Zswim4, Zinc finger SWIM domain-containing protein 4, Mus musculus

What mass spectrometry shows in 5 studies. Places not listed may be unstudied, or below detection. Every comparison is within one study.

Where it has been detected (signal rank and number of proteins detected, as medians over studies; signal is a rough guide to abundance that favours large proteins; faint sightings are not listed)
- gastrocnemius muscle: no. 470 of 3000 (2 studies, 150 to 790)
- gastruloids: no. 950 of 4400 (1 study)
- skeletal muscle fibers: no. 870 of 1800 (1 study)

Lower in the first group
- kidney of C57BL/6J mice; 4 weeks vs 1 week of age: 1.6x (n=10)

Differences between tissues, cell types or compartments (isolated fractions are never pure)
- FACS-sorted cells from mouse embryonic stem cell-derived gastruloids; BFP-positive vs reporter-negative cells: 1.7x higher (n=3)
- FACS-sorted cells from mouse embryonic stem cell-derived gastruloids; RFP-positive vs reporter-negative cells: 1.6x lower (n=3)